# Very-long-chain (3R)-3-hydroxyacyl-CoA dehydratase (HACD2), Macaca fascicularis

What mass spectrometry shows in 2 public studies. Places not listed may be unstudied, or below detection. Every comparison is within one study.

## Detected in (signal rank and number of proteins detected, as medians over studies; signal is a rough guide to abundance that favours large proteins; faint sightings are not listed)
* liver	no. 2100 of 4300 (1 study)
* cerebral cortex	no. 3400 of 5300 (1 study)
* spinal cord	no. 3500 of 5200 (1 study)